Title: Chromatin target of PRMT1 protein (CHTOP) in Homo sapiens (entries 1 to 269 of 808)

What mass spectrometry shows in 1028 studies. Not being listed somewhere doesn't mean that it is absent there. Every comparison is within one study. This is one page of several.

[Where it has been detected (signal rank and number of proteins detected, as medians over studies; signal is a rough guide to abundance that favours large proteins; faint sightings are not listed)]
MD55A3 cells: rank 550 of 7700 (1 study)
neurons: rank 480 of 5800 (1 study)
NBL-S cells: rank 400 of 3900 (1 study)
double-positive cells: rank 540 of 5800 (1 study)
CuFi-5 cells: rank 520 of 3700 (1 study)
melanoma tumor: rank 470 of 2700 (1 study)
ERα-CALUX cells: rank 630 of 4700 (1 study)
D283 Med cells: rank 940 of 9600 (1 study)
spleen: rank 550 of 3200 (1 study)
Flp-In T-REx 293 cells: rank 890 of 8300 (1 study)
Huh7 cells (Homo sapiens with Dengue virus): rank 420 of 1800 (1 study)
neural progenitor cells: rank 860 of 7300 (3 studies, 670 to 2300)
LS180 cells: rank 1100 of 11000 (1 study)
peripheral blood AML blasts: rank 800 of 5500 (1 study)
MO3.13 cells: rank 390 of 1300 (2 studies, 55 to 730)
HMy2.C1R cells: rank 960 of 7700 (1 study)
H460 cells: rank 770 of 4800 (2 studies, 530 to 1000)
IMR-32 cells: rank 630 of 3200 (1 study)
proximal tubular epithelial cells: rank 900 of 6400 (1 study)
Merkel cell carcinoma xenograft tumor (Homo sapiens with Mus musculus): rank 1200 of 11000 (1 study)
brain organoids (Homo sapiens with Oropouche virus): rank 850 of 5200 (1 study)
iPSC-derived dopaminergic neurons: rank 1100 of 8800 (1 study)
skin tumor: rank 1000 of 6500 (1 study)
lung airway cells: rank 480 of 1500 (1 study)
Flp-In 293 cells: rank 1100 of 7700 (1 study)
HEK293T cells (Homo sapiens with Human immunodeficiency virus 1): rank 360 of 800 (1 study)
HEK293 Flp-In cells: rank 1200 of 8400 (1 study)
HEK293T cells (Homo sapiens with Human immunodeficiency virus 2): rank 380 of 820 (1 study)
Ramos cells: rank 900 of 4500 (5 studies, 110 to 3000)
CD4+ CAR-T cells: rank 960 of 5100 (1 study)
T-REx-293 cells: rank 1100 of 7100 (2 studies, 460 to 1800)
embryonic stem cells: rank 1100 of 7100 (6 studies, 410 to 3400)
kidney organoids: rank 840 of 3800 (2 studies, 200 to 1500)
frontal lobe: rank 740 of 3000 (1 study)
embryoid bodies: rank 1200 of 7200 (1 study)
pancreatic cancer cells: rank 1100 of 6300 (3 studies, 970 to 1500)
SK-N-BE(2) cells: rank 1100 of 6600 (2 studies, 890 to 1400)
SK-MEL-28 cells: rank 1200 of 7000 (2 studies, 960 to 1400)
UT-7 cells: rank 1100 of 5900 (1 study)
prostate cancer cells: rank 1200 of 7100 (3 studies, 670 to 1700)
RH36 cells: rank 920 of 4300 (1 study)
H1975 cells: rank 780 of 3000 (1 study)
Huh7 xenograft tumor (Homo sapiens with Mus musculus): rank 960 of 4400 (1 study)
KM12L4a cells: rank 1100 of 5600 (1 study)
medulloblastoma tumor: rank 1300 of 8300 (1 study)
RD cells: rank 1300 of 7700 (2 studies, 970 to 1700)
HK-2 cells: rank 1000 of 4600 (2 studies, 490 to 1500)
LGG275 astrocytoma cells: rank 1100 of 5300 (1 study)
SK-N-BE(2)-C cells: rank 1100 of 4700 (1 study)
HEL92.1.7 cells: rank 1200 of 5800 (1 study)
CD3+ T cells: rank 870 of 3100 (1 study)
RMG-1 cells: rank 780 of 2500 (1 study)
telencephalic organoids: rank 1200 of 5900 (1 study)
prostate cancer organoids: rank 1300 of 7100 (1 study)
293T cells (Homo sapiens with Severe acute respiratory syndrome coronavirus 2): rank 1400 of 7600 (1 study)
OCI-AML5 cells: rank 1200 of 5900 (1 study)
gastric cancer cell lines: rank 1400 of 7500 (1 study)
AML blasts: rank 1200 of 5800 (2 studies, 1000 to 1500)
epidermis: rank 840 of 2600 (1 study)
CD8+ CAR-T cells: rank 1300 of 6400 (1 study)
trophectoderm-like cells: rank 1600 of 8600 (1 study)
BE(2)-C cells: rank 1200 of 5400 (2 studies, 1000 to 1400)
SKOV3-IP1 cells: rank 1300 of 6300 (1 study)
HEK293T cells: rank 1200 of 5300 (42 studies, middle half 860 to 2000)
AML cells: rank 1300 of 6000 (3 studies, 1200 to 3100)
oral squamous cell carcinoma: rank 1100 of 4600 (1 study)
MV4-11 cells: rank 1300 of 6300 (6 studies, 610 to 2500)
A375R cells: rank 1300 of 5600 (1 study)
regulatory T cells: rank 940 of 3100 (1 study)
colon cancer cells: rank 1300 of 6100 (1 study)
H9 embryonic stem cells: rank 1200 of 4600 (1 study)
SET-2 cells: rank 1300 of 5900 (1 study)
glioblastoma primary cells: rank 980 of 3200 (1 study)
Huh7 cells (Homo sapiens with Severe acute respiratory syndrome coronavirus 2): rank 1500 of 7600 (1 study)
IMR-90 cells: rank 1500 of 7500 (1 study)
HAP1 cells: rank 1500 of 7100 (11 studies, middle half 1400 to 1900)
SD-1 cells: rank 1300 of 5700 (1 study)
1321N1 cells: rank 1800 of 11000 (1 study)
PLB-985 cells: rank 1400 of 5900 (1 study)
RKO cells: rank 1300 of 5600 (8 studies, middle half 1100 to 2400)
peripheral blood leukocytes: rank 1100 of 4100 (1 study)
MDA-MB-435 cells: rank 800 of 2000 (1 study)
AMO-1 cells: rank 1100 of 3900 (2 studies, 960 to 1300)
iPSC-derived midbrain progenitor cells: rank 1500 of 6700 (1 study)
SH-SY5Y cells: rank 1500 of 7300 (14 studies, middle half 1300 to 2600)
SIG-M5 cells: rank 1400 of 5800 (1 study)
PSN1 cells: rank 1700 of 8900 (1 study)
jejunal enteroids: rank 1500 of 6700 (1 study)
ChiPS4 cells: rank 1100 of 3900 (1 study)
KG-1a cells: rank 1400 of 6000 (1 study)
diffuse intrinsic pontine glioma cells: rank 930 of 2600 (1 study)
H1944 cells: rank 940 of 2700 (1 study)
Huh7 cells: rank 1500 of 7000 (12 studies, middle half 1200 to 1700)
CD4+ T cells: rank 1300 of 5200 (4 studies, 940 to 1600)
Expi293F cells: rank 1100 of 3400 (1 study)
KBM-7 cells: rank 1600 of 7500 (1 study)
MEG-01 cells: rank 1600 of 7300 (2 studies, 1500 to 1600)
glioblastoma stem cells: rank 1000 of 2900 (2 studies, 890 to 1100)
iPSC-derived cardiomyocyte differentiation culture: rank 1200 of 4400 (1 study)
293T cells: rank 1400 of 5400 (2 studies, 1200 to 1500)
breast cell lines: rank 900 of 2300 (1 study)
HEK293 cells: rank 1400 of 5700 (48 studies, middle half 1100 to 1900)
OMM2.3 cells: rank 1100 of 3300 (1 study)
induced regulatory T cells: rank 1100 of 3500 (1 study)
SK-N-BE(2) cells (Homo sapiens with Human alphaherpesvirus 3): rank 1400 of 5600 (1 study)
low-grade serous ovarian carcinoma cell lines: rank 1400 of 5500 (1 study)
HBEC3-KT cells: rank 1300 of 4600 (1 study)
PNT1A cells: rank 1400 of 5300 (1 study)
CD4+CCR6+ T cells: rank 1300 of 5000 (1 study)
Huh7 cells (Homo sapiens with Poliovirus): rank 800 of 1800 (1 study)
glioma stem cells: rank 1600 of 7000 (3 studies, 1000 to 1700)
SKM-1 cells: rank 1500 of 6000 (1 study)
iPSC-derived neurons: rank 1500 of 6600 (5 studies, 930 to 2300)
P12-ICHIKAWA cells: rank 1100 of 3300 (1 study)
intestine: rank 880 of 2200 (1 study)
HEL cells: rank 1400 of 5500 (1 study)
KYSE-270 cells: rank 1700 of 8300 (1 study)
OCI-AML2 cells: rank 1400 of 5200 (2 studies, 1200 to 1600)
iPSC-derived cardiomyocytes: rank 1300 of 4600 (8 studies, middle half 720 to 2100)
SCC13 cells: rank 1300 of 4400 (1 study)
peripheral blood leukemia cells: rank 1400 of 5600 (3 studies, 890 to 1800)
teratoma: rank 1100 of 3400 (1 study)
iPSC-derived podocytes: rank 1100 of 3400 (1 study)
SK-MEL-239 cells: rank 1300 of 4700 (1 study)
MOLM-13 cells: rank 1500 of 5800 (3 studies, 570 to 2500)
EOL-1 cells: rank 1500 of 5900 (1 study)
CD8+ T cells: rank 1000 of 2600 (1 study)
iPSC-derived cortical neurons: rank 1500 of 5500 (2 studies, 1000 to 1900)
Kasumi-1 cells: rank 1400 of 5200 (2 studies, 1400 to 1500)
SW620 cells: rank 1600 of 6500 (3 studies, 1500 to 1800)
Huh7 cells (Homo sapiens with Zika virus): rank 850 of 1800 (1 study)
valve interstitial cells: rank 1800 of 7600 (1 study)
NT2 cells: rank 1600 of 6100 (2 studies, 1500 to 1700)
OVCAR-3 cells: rank 1700 of 7300 (3 studies, 870 to 3500)
SUP-T1 cells: rank 1100 of 2700 (2 studies, 840 to 1300)
SF188 cells: rank 1100 of 2800 (1 study)
CD34+ hematopoietic stem/progenitor cells: rank 1700 of 7000 (1 study)
intermediate monocytes: rank 1300 of 4100 (1 study)
HSB-2 cells: rank 1200 of 3300 (1 study)
thymus: rank 1100 of 3100 (1 study)
pluripotent stem cells: rank 1500 of 5600 (1 study)
low-density neutrophils: rank 1200 of 3200 (1 study)
MOLT-16 cells: rank 1200 of 3400 (1 study)
DAOY cells: rank 1700 of 7000 (1 study)
small airway: rank 1100 of 2600 (1 study)
Jurkat cells: rank 1600 of 5900 (16 studies, middle half 1400 to 2200)
monocytes: rank 1300 of 3900 (1 study)
brainstem organoids: rank 1100 of 3000 (1 study)
MCF10A cells: rank 1400 of 4500 (10 studies, middle half 1200 to 2000)
H1688 cells: rank 980 of 2200 (1 study)
NCI-H1568 cells: rank 1800 of 7200 (1 study)
patient-derived glioblastoma cells: rank 1400 of 4100 (1 study)
A549-ACE2 cells (Homo sapiens with Severe acute respiratory syndrome-related coronavirus): rank 1600 of 5700 (1 study)
conventional CD4+ T cells: rank 1200 of 3000 (1 study)
THP-1 cells: rank 1500 of 5000 (14 studies, middle half 1200 to 1800)
HaCaT cells: rank 1300 of 3900 (7 studies, 760 to 3300)
NCI-H929 cells: rank 2000 of 8500 (1 study)
HPB-ALL cells: rank 1200 of 3200 (1 study)
NCI-H23 cells: rank 1600 of 5400 (2 studies, 1000 to 2100)
SW480 cells: rank 1700 of 6100 (6 studies, 970 to 3100)
induced pluripotent stem cells: rank 1800 of 7300 (18 studies, middle half 1200 to 2600)
ME-1 cells: rank 1600 of 5800 (1 study)
activated CD4+ T cells: rank 1300 of 3400 (1 study)
HGEK-16 gingival keratinocytes: rank 1200 of 3100 (1 study)
pericytes (Homo sapiens with Severe acute respiratory syndrome coronavirus 2): rank 1700 of 6500 (1 study)
C3A cells: rank 1300 of 3400 (1 study)
intracellular in epithelial cells (Pseudomonas aeruginosa with Homo sapiens): rank 1400 of 4200 (1 study)
pericytes (Homo sapiens with Human immunodeficiency virus 1 with Severe acute respiratory syndrome coronavirus 2): rank 1800 of 6500 (1 study)
CCRF-CEM cells: rank 1300 of 3600 (1 study)
patient-derived tumoroids: rank 1800 of 6600 (1 study)
trophectoderm stem cells: rank 1200 of 3000 (1 study)
SEM cells: rank 2000 of 8100 (1 study)
HT-1080 cells: rank 1600 of 5000 (5 studies, 1100 to 3600)
N/TERT-1 keratinocytes: rank 1800 of 6900 (1 study)
A549-ACE2 cells: rank 1700 of 5700 (3 studies, 1400 to 2900)
A549-ACE2 cells (Homo sapiens with Severe acute respiratory syndrome coronavirus 2): rank 1700 of 5700 (3 studies, 1500 to 2900)
HFFF-TERT fibroblasts (Homo sapiens with Human betaherpesvirus 5): rank 1800 of 7000 (2 studies, 1000 to 2700)
BPH1 cells: rank 880 of 1600 (1 study)
lymph node: rank 1000 of 2000 (1 study)
VCaP cells: rank 1800 of 6300 (2 studies, 1700 to 1800)
DLD-1 cells: rank 1400 of 3800 (9 studies, middle half 1300 to 1800)
ascending colon: rank 1100 of 2300 (1 study)
A375 cells: rank 1700 of 6000 (13 studies, middle half 1200 to 2200)
C-28/I2 cells: rank 1400 of 3800 (1 study)
Ewing sarcoma cells: rank 1900 of 7300 (1 study)
T cells: rank 1600 of 5100 (3 studies, 780 to 3700)
KM12 cells: rank 1700 of 5500 (2 studies, 1600 to 1700)
Huh-7 Lunet cells: rank 1200 of 2700 (1 study)
SK-N-SH cells: rank 1300 of 3300 (1 study)
Mono-Mac-6 cells: rank 1800 of 6000 (1 study)
SU.86.86 cells: rank 2000 of 7900 (1 study)
RPMI-8226 cells: rank 1800 of 6200 (2 studies, 1600 to 1900)
leukemic stem/progenitor cells: rank 2000 of 7800 (1 study)
NB1 cells: rank 2100 of 8300 (2 studies, 2000 to 2100)
breast: rank 1800 of 5900 (1 study)
BT-20 cells: rank 2100 of 8100 (1 study)
THP-1 cells (Homo sapiens with Mycobacterium marinum): rank 1300 of 3100 (1 study)
SK-N-SH cells (Homo sapiens with Japanese encephalitis virus): rank 1300 of 3200 (1 study)
LM3 cells: rank 1700 of 5300 (1 study)
jejunal enterocytes: rank 1800 of 6200 (1 study)
QBI-293 cells: rank 1900 of 7000 (1 study)
astrocytes (Homo sapiens with Human immunodeficiency virus 1 with Severe acute respiratory syndrome coronavirus 2): rank 1700 of 5600 (1 study)
naive T cells: rank 1700 of 5400 (1 study)
honeycomb cyst airway: rank 1400 of 3500 (1 study)
urothelial cells (Homo sapiens with BK polyomavirus): rank 2000 of 7500 (1 study)
LNCaP-abl cells: rank 1000 of 1900 (1 study)
enteroids: rank 1900 of 6300 (1 study)
HMC3 cells: rank 2100 of 8100 (2 studies, 1400 to 2800)
SK-N-SH cells (Homo sapiens with West Nile virus): rank 1300 of 3200 (1 study)
T24 cells: rank 2100 of 7700 (2 studies, 1900 to 2300)
KG-1 cells: rank 1800 of 6000 (1 study)
EBC-1 cells: rank 1700 of 5000 (2 studies, 1600 to 1800)
SK-HEP-1 cells: rank 1400 of 3600 (1 study)
hTERT RPE-1 cells: rank 2100 of 7800 (2 studies, 1400 to 2800)
renal proximal tubular epithelial cells: rank 2100 of 7500 (1 study)
hepatic stellate cells: rank 1900 of 6400 (1 study)
tumor: rank 1900 of 6200 (1 study)
OPM-2 cells: rank 2100 of 8100 (1 study)
mobilized peripheral blood CD34+ cells: rank 2200 of 8300 (1 study)
LUHMES cells: rank 1600 of 4700 (2 studies, 1100 to 2200)
osteosarcoma cells: rank 2000 of 7100 (1 study)
MOLT-4 cells: rank 1800 of 5600 (2 studies, 1400 to 2200)
RCC4 cells: rank 1900 of 6300 (1 study)
Calu-3 cells: rank 2100 of 7400 (2 studies, 1300 to 2800)
hematopoietic stem cells: rank 1400 of 3500 (1 study)
MCF-7 cells: rank 1700 of 5200 (24 studies, middle half 1600 to 2200)
cervical squamous cell carcinoma cells: rank 1900 of 6300 (1 study)
KCNR cells: rank 2300 of 8700 (1 study)
iPSC-derived neuronal cells: rank 2100 of 7600 (1 study)
NLF cells: rank 1500 of 3600 (1 study)
A1847 cells: rank 1600 of 4400 (1 study)
MDA-MB-468 cells: rank 1800 of 5600 (5 studies, 1200 to 3200)
PeTa cells: rank 1500 of 3700 (1 study)
neural stem cells: rank 2300 of 8400 (2 studies, 2200 to 2300)
induced neurons: rank 1900 of 5900 (5 studies, 930 to 4700)
WaGa cells (Homo sapiens with Merkel cell polyomavirus): rank 1600 of 4200 (1 study)
SNU-387 cells: rank 2000 of 6300 (2 studies, 1100 to 2800)
HCT116 cells: rank 1800 of 5600 (28 studies, middle half 1500 to 2500)
pericytes: rank 2000 of 6500 (1 study)
iPSC-derived cardioids: rank 1700 of 4600 (1 study)
intestinal organoid monolayers (Homo sapiens with microbial community): rank 2000 of 6300 (1 study)
WM-266-4 cells: rank 1200 of 2500 (1 study)
LPS141 cells: rank 2000 of 6600 (1 study)
U937 cells: rank 1800 of 5400 (6 studies, 1200 to 3100)
pancreatic neuroendocrine neoplasm: rank 2100 of 7000 (1 study)
HGEK-16 gingival keratinocytes (Homo sapiens with Aggregatibacter aphrophilus with Aggregatibacter actinomycetemcomitans): rank 1400 of 3300 (1 study)
MUTZ-3 cells: rank 1600 of 4200 (1 study)
JeKo-1 cells: rank 1900 of 5500 (1 study)
imBMEP-A cells: rank 1500 of 3500 (1 study)
bladder cancer cell lines: rank 1800 of 4900 (1 study)
PEER cells: rank 1500 of 3400 (1 study)
HFF-1 cells (Homo sapiens with Human betaherpesvirus 5): rank 1800 of 5100 (1 study)
astrocytes (Homo sapiens with Severe acute respiratory syndrome coronavirus 2): rank 1900 of 5600 (1 study)
LS174T cells: rank 1800 of 4700 (2 studies, 1100 to 2400)
neuroblastoma cells: rank 1000 of 1600 (3 studies, 530 to 1900)
AC16 cells: rank 2100 of 6500 (2 studies, 2000 to 2100)
tonsil: rank 1800 of 5000 (1 study)
endothelial colony forming cells: rank 2300 of 8300 (1 study)
LOUCY cells: rank 1500 of 3600 (1 study)
RS4;11 cells: rank 2000 of 5800 (1 study)
H441 cells: rank 2300 of 7700 (2 studies, 2200 to 2400)
urothelial cells: rank 2200 of 7500 (1 study)
liver sinusoidal endothelial cells: rank 2100 of 6800 (1 study)
HPDE cells: rank 1300 of 2500 (1 study)
COR-L24 cells: rank 2400 of 8500 (1 study)
memory T cells: rank 1900 of 5500 (1 study)
renal proximal tubular epithelial cells (Homo sapiens with BK polyomavirus): rank 2200 of 7500 (1 study)
EGI-1 cells: rank 2000 of 5800 (1 study)
Caco-2 cells: rank 1900 of 5200 (5 studies, 1200 to 3400)